Title: parE (DNA topoisomerase 4 subunit B) in Escherichia coli [P20083]

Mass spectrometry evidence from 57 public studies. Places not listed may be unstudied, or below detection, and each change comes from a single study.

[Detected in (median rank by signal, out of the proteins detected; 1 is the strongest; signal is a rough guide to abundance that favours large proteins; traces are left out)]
- cultured cells (Escherichia coli with Escherichia virus T7) [no. 400 of 2700 (1 study)]
- cultured cells [no. 840 of 1900 (49 studies, middle half 670 to 1000)]
- cultured cells (Escherichia coli with Piromyces finnis) [no. 870 of 1600 (1 study)]
- cultured cells (Escherichia coli with Escherichia phage hildybeyeler) [no. 1200 of 2400 (1 study)]
- biofilm [no. 1200 of 2100 (2 studies)]

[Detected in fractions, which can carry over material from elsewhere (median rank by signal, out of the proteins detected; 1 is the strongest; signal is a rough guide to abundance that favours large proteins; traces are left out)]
- cultured cells, membrane vesicles, gradient fraction 8 [no. 150 of 2000 (1 study)]
- cultured cells, membrane vesicles [no. 150 of 1500 (1 study)]
- cultured cells, membrane vesicles, gradient fraction 10 [no. 150 of 1100 (1 study)]
- cultured cells, membrane vesicles, gradient fraction 7 [no. 240 of 2000 (1 study)]
- cultured cells, membrane vesicles, gradient fraction 11 [no. 230 of 1900 (1 study)]
- cultured cells, membrane vesicles, gradient fraction 6 [no. 320 of 2000 (1 study)]
- cultured cells, membranes [no. 320 of 2000 (1 study)]
- cultured cells, membrane vesicles, gradient fraction 5 [no. 420 of 2000 (1 study)]
- cultured cells, membrane vesicles, gradient fraction 4 [no. 450 of 2000 (1 study)]
- cultured cells, membrane vesicles, gradient fraction 3 [no. 420 of 1600 (1 study)]

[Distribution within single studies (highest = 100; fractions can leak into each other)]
- fractions of cultured cells: membrane vesicles, gradient fraction 8 100, membrane vesicles 92, membrane vesicles, gradient fraction 10 73, membrane vesicles, gradient fraction 7 72, down to membrane vesicles, gradient fraction 3 40

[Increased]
- periplasmic hGH production (Hbp signal peptide) vs empty vector — Escherichia coli W3110 Δrha cells carrying a rhamnose-inducible expression vector, grown in LB — 1.8-fold (n=3)
- 90 min outgrowth vs stationary phase (0 min) — Escherichia coli K-12 cells growing in LB — 4.1-fold (n=2)
- nitroxoline-resistant mutant M7 vs wild type — Escherichia coli ATCC 25922 grown to early stationary phase in Mueller-Hinton broth — 2-fold (n=4)
- nitroxoline-resistant mutant M10 vs wild type — Escherichia coli ATCC 25922 grown to early stationary phase in Mueller-Hinton broth — 2.2-fold (n=4)
- glucose plus casamino acids vs glucose only, strain LY177 — Escherichia coli cells grown in M9 minimal medium — quantified only in LY177 CAA (n=3)

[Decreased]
- early stationary phase vs exponential phase — Escherichia coli K-12 DH5α cells grown in M9LB medium — 1.3-fold (n=3)
- Resc4 expression vs natural metC expression — soluble fraction of E. coli delta metC cells grown in minimal medium to stationary phase — 1.5-fold (n=3)

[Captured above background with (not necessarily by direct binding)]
- phosphohistidine analog probe pull-down vs methyl control probe pull-down — photoaffinity probe streptavidin pull-downs from Escherichia coli K-12 lysate — 12-fold (n=3)